# Danio rerio Acid sphingomyelinase-like phosphodiesterase (smpdl3b)

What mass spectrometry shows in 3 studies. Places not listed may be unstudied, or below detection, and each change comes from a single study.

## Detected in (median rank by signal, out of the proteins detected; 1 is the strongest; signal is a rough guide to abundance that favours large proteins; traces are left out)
* gastrointestinal tract	#130 of 1700 (1 study)
* larva	#3300 of 6000 (1 study)

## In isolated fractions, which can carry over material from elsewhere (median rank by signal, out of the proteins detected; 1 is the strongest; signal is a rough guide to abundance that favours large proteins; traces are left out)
* skeletal muscle, mitochondria	#180 of 1100 (1 study)